**His-Pro**

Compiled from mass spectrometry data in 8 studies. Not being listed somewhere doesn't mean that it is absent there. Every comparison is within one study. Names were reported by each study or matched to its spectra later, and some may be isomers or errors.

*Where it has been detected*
• cultured cells (Eggerthella lenta) | 1 study
• cultured cells (Fusobacterium nucleatum) | 1 study
• jejunum lumen (Homo sapiens) | 1 study
• blood serum (Homo sapiens) | 1 study
• feces (Homo sapiens) | 1 study
• intestinal lumen (Homo sapiens) | 1 study
• stool (Homo sapiens) | 1 study
• cecal contents (Mus musculus) | 1 study
• cecal contents (Mus musculus with Eggerthella lenta) | 1 study
• large intestine contents (Mus musculus) | 1 study
• large intestine contents (Mus musculus with Eggerthella lenta) | 1 study
• small intestine contents (Mus musculus) | 1 study
• small intestine contents (Mus musculus with Eggerthella lenta) | 1 study
• cultured cells (Veillonella parvula) | 1 study
• feces (microbial community with Homo sapiens) | 1 study

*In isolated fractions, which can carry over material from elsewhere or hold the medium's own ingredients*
• cultured cells, culture medium (Eggerthella lenta) | 1 study
• cultured cells, culture medium (Veillonella parvula) | 1 study

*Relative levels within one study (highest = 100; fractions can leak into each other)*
• Mus musculus: hypothalamus 100, basal ganglia 96, medulla 74, pons 68, down to olfactory bulb 44

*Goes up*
• anaerobic liquid cultures of Eggerthella lenta (cells and medium) | 48 h vs 6 h of growth in Mega-R medium | 1.8-fold (n=3)
• feces of infants and young children | age 6 months vs birth | 1.6-fold (n=40)